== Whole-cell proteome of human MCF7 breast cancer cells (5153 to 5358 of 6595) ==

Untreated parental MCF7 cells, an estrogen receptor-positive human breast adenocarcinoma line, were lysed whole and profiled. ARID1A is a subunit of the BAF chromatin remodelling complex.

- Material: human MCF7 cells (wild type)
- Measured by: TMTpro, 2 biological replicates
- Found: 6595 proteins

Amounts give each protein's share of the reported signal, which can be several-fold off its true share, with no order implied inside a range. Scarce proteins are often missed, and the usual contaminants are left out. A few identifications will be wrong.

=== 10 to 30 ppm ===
gene	protein
ACYP1	Acylphosphatase-1
ADAM10	Disintegrin and metalloproteinase domain-containing protein 10
ADAM17	Disintegrin and metalloproteinase domain-containing protein 17
AKTIP	AKT-interacting protein
ALG11	GDP-Man:Man(3)GlcNAc(2)-PP-Dol alpha-1,2-mannosyltransferase
ANAPC10	Anaphase-promoting complex subunit 10
ARHGAP10	Rho GTPase-activating protein 10
ARHGEF17	Rho guanine nucleotide exchange factor 17
ARHGEF35	Rho guanine nucleotide exchange factor 35
ARID1B	AT-rich interactive domain-containing protein 1B
ARL5A	ADP-ribosylation factor-like protein 5A
ASF1B	Histone chaperone ASF1B
ATP6V1F	V-type proton ATPase subunit F
ATRIP	ATR-interacting protein
B3GLCT	Beta-1,3-glucosyltransferase
BCAS3	BCAS3 microtubule associated cell migration factor
BIRC2	Baculoviral IAP repeat-containing protein 2
BLOC1S2	Biogenesis of lysosome-related organelles complex 1 subunit 2
BRD1	Bromodomain-containing protein 1
C1GALT1C1	C1GALT1-specific chaperone 1
CARD19	Caspase recruitment domain-containing protein 19
CBR4	3-oxoacyl-[acyl-carrier-protein] reductase
CD58	Lymphocyte function-associated antigen 3
CD63	CD63 antigen
CEMIP2	Cell surface hyaluronidase CEMIP2
CENPI	Centromere protein I
CENPV	Centromere protein V
CHMP1B	Charged multivesicular body protein 1b
CHPF	Chondroitin sulfate synthase 2
CHURC1	Protein Churchill
CIAO3	Cytosolic iron-sulfur assembly component 3
COA1	Cytochrome c oxidase assembly factor 1 homolog
COMMD1	COMM domain-containing protein 1
COPRS	Coordinator of PRMT5 and differentiation stimulator
COX15	Heme A synthase COX15
CPE	Carboxypeptidase E
CROCC	Rootletin
CSNK1G1	Casein kinase I isoform gamma-1
CTU1	Cytoplasmic tRNA 2-thiolation protein 1
CUL7	Cullin-7
CUL9	Cullin-9
CYP1B1	Cytochrome P450 1B1
DCAKD	Dephospho-CoA kinase domain-containing protein
DNAAF10	Dynein axonemal assembly factor 10
DNAJC5	DnaJ homolog subfamily C member 5
DPH1	2-(3-amino-3-carboxypropyl)histidine synthase subunit 1
DSCC1	Sister chromatid cohesion protein DCC1
DTNA	Dystrobrevin alpha
DYNLT3	Dynein light chain Tctex-type 3
EBAG9	Receptor-binding cancer antigen expressed on SiSo cells
EHD3	EH domain-containing protein 3
ELL	RNA polymerase II elongation factor ELL
ESS2	Splicing factor ESS-2 homolog
ETV3	ETS translocation variant 3
EXOSC4	Exosome complex component RRP41
FADD	FAS-associated death domain protein
FAM161A	Protein FAM161A
FAM3A	Protein FAM3A
FBXL19	F-box/LRR-repeat protein 19
FBXO9	F-box only protein 9
FOXP4	Forkhead box protein P4
FRG1	Protein FRG1
GAMT	Guanidinoacetate N-methyltransferase
GEMIN2	Gem-associated protein 2
GEMIN7	Gem-associated protein 7
GFOD2	Glucose-fructose oxidoreductase domain-containing protein 2
GLCE	D-glucuronyl C5-epimerase
GPX4	Phospholipid hydroperoxide glutathione peroxidase GPX4
HAUS6	HAUS augmin-like complex subunit 6
HENMT1	Small RNA 2'-O-methyltransferase
HYCC1	Hyccin
IFT52	Intraflagellar transport protein 52 homolog
ING1	Inhibitor of growth protein 1
ITPKA	Inositol-trisphosphate 3-kinase A
KCTD15	BTB/POZ domain-containing protein KCTD15
KDM3A	Lysine-specific demethylase 3A
KDM6A	Lysine-specific demethylase 6A
KEAP1	Kelch-like ECH-associated protein 1
KIF5C	Kinesin heavy chain isoform 5C
KIFAP3	Kinesin-associated protein 3
KLHL9	Kelch-like protein 9
LETMD1	LETM1 domain-containing protein 1
LGALS3BP	Galectin-3-binding protein
LIG4	DNA ligase 4
LIMD1	LIM domain-containing protein 1
LIMK2	LIM domain kinase 2
LIN7C	Protein lin-7 homolog C
LRRC8B	Volume-regulated anion channel subunit LRRC8B
LRRC8C	Volume-regulated anion channel subunit LRRC8C
LSM5	U6 snRNA-associated Sm-like protein LSm5
LSR	Lipolysis-stimulated lipoprotein receptor
LZTS2	Leucine zipper putative tumor suppressor 2
MAP1LC3B	Microtubule-associated protein 1 light chain 3 beta
MAP4K2	Mitogen-activated protein kinase kinase kinase kinase 2
MED22	Mediator of RNA polymerase II transcription subunit 22
MED6	Mediator of RNA polymerase II transcription subunit 6
MID1IP1	Mid1-interacting protein 1
MIX23	Protein MIX23
MMTAG2	Multiple myeloma tumor-associated protein 2
MRPL32	Large ribosomal subunit protein bL32m
MRPL42	Large ribosomal subunit protein mL42
MRS2	Magnesium transporter MRS2 homolog, mitochondrial
MSI1	RNA-binding protein Musashi homolog 1
MZT1	Mitotic-spindle organizing protein 1
NDRG2	Protein NDRG2
NDUFB1	NADH dehydrogenase [ubiquinone] 1 beta subcomplex subunit 1
NDUFB4	NADH dehydrogenase [ubiquinone] 1 beta subcomplex subunit 4
NDUFC1	NADH dehydrogenase [ubiquinone] 1 subunit C1, mitochondrial
NECTIN4	Nectin-4
NEO1	Neogenin
NFAT5	Nuclear factor of activated T-cells 5
NGLY1	Peptide-N(4)-(N-acetyl-beta-glucosaminyl)asparagine amidase
NLRX1	NLR family member X1
NT5DC2	5'-nucleotidase domain-containing protein 2
NXT1	NTF2-related export protein 1
OTUD4	OTU domain-containing protein 4
OXSM	3-oxoacyl-[acyl-carrier-protein] synthase, mitochondrial
PAFAH2	Platelet-activating factor acetylhydrolase 2, cytoplasmic
PCBD1	Pterin-4-alpha-carbinolamine dehydratase
PCDHB3	Protocadherin beta-3
PCMTD1	Protein-L-isoaspartate O-methyltransferase domain-containing protein 1
PDE6D	Retinal rod rhodopsin-sensitive cGMP 3',5'-cyclic phosphodiesterase subunit delta
PGS1	CDP-diacylglycerol--glycerol-3-phosphate 3-phosphatidyltransferase, mitochondrial
PHACTR4	Phosphatase and actin regulator 4
PHF1	PHD finger protein 1
PHF2	Lysine-specific demethylase PHF2
PIBF1	Progesterone-induced-blocking factor 1
PIGU	GPI-anchor transamidase component PIGU
PIK3CB	Phosphatidylinositol 4,5-bisphosphate 3-kinase catalytic subunit beta isoform
PINX1	PIN2/TERF1-interacting telomerase inhibitor 1
PIP5K1A	Phosphatidylinositol 4-phosphate 5-kinase type-1 alpha
PITPNC1	Cytoplasmic phosphatidylinositol transfer protein 1
PITPNM1	Membrane-associated phosphatidylinositol transfer protein 1
PLCD3	1-phosphatidylinositol 4,5-bisphosphate phosphodiesterase delta-3
PLXNA3	Plexin-A3
PPDPF	Pancreatic progenitor cell differentiation and proliferation factor
PPP1CA	Serine/threonine-protein phosphatase PP1-alpha catalytic subunit
PPP1CC	Serine/threonine-protein phosphatase PP1-gamma catalytic subunit
PPP1R9A	Neurabin-1
PPP2CB	Serine/threonine-protein phosphatase 2A catalytic subunit beta isoform
PRKAB2	5'-AMP-activated protein kinase subunit beta-2
PRKD1	Serine/threonine-protein kinase D1
PROSER2	Proline and serine-rich protein 2
PRR12	Proline-rich protein 12
PTP4A1	Protein tyrosine phosphatase type IVA 1
PTPRS	Receptor-type tyrosine-protein phosphatase S
PUM2	Pumilio homolog 2
PVR	Poliovirus receptor
R3HCC1	R3H and coiled-coil domain-containing protein 1
R3HCC1L	Coiled-coil domain-containing protein R3HCC1L
RAB8B	Ras-related protein Rab-8B
RAD17	Cell cycle checkpoint protein RAD17
RASAL2	Ras GTPase-activating protein nGAP
RBMS1	RNA-binding motif, single-stranded-interacting protein 1
RIPOR1	Rho family-interacting cell polarization regulator 1
RLIG1	RNA ligase 1
RPAP1	RNA polymerase II-associated protein 1
RSPRY1	RING finger and SPRY domain-containing protein 1
RSRC1	Serine/Arginine-related protein 53
RTN3	Reticulon-3
SAPCD2	Suppressor APC domain-containing protein 2
SCAPER	S phase cyclin A-associated protein in the endoplasmic reticulum
SDC1	Syndecan-1
SEC14L1	SEC14-like protein 1
SERINC3	Serine incorporator 3
SFMBT1	Scm-like with four MBT domains protein 1
SHARPIN	Sharpin
SLC16A7	Monocarboxylate transporter 2
SLC38A2	Sodium-coupled neutral amino acid symporter 2
SLC7A11	Cystine/glutamate transporter
SNX14	Sorting nexin-14
SNX15	Sorting nexin-15
SPIN1	Spindlin-1
SRSF4	Serine/arginine-rich splicing factor 4
STK11	Serine/threonine-protein kinase STK11
STK17B	Serine/threonine-protein kinase 17B
SYTL1	Synaptotagmin-like protein 1
TAF12	Transcription initiation factor TFIID subunit 12
TANGO6	Transport and Golgi organization protein 6 homolog
TBX2	T-box transcription factor TBX2
TIAM1	Rho guanine nucleotide exchange factor TIAM1
TIMP1	Metalloproteinase inhibitor 1
TMEM115	Transmembrane protein 115
TMEM131	Transmembrane protein 131
TMEM30A	Cell cycle control protein 50A
TNIK	TRAF2 and NCK-interacting protein kinase
TPRG1L	Tumor protein p63-regulated gene 1-like protein
TRAF3IP1	TRAF3-interacting protein 1
TRAPPC1	Trafficking protein particle complex subunit 1
TRAPPC2L	Trafficking protein particle complex subunit 2-like protein
TRAPPC5	Trafficking protein particle complex subunit 5
TRIM36	E3 ubiquitin-protein ligase TRIM36
TRIM5	Tripartite motif-containing protein 5
TRPC4AP	Short transient receptor potential channel 4-associated protein
TSEN2	tRNA-splicing endonuclease subunit Sen2
TTC7B	Tetratricopeptide repeat protein 7B
TXNRD3	Thioredoxin reductase 3
UBAP1	Ubiquitin-associated protein 1
UBTD2	Ubiquitin domain-containing protein 2
ULK1	Serine/threonine-protein kinase ULK1
UNK	RING finger protein unkempt homolog
UPF3B	Regulator of nonsense transcripts 3B
VEZF1	Vascular endothelial zinc finger 1
VMA12	Vacuolar ATPase assembly protein VMA12
ZNF800	Zinc finger protein 800
ZNHIT6	Box C/D snoRNA protein 1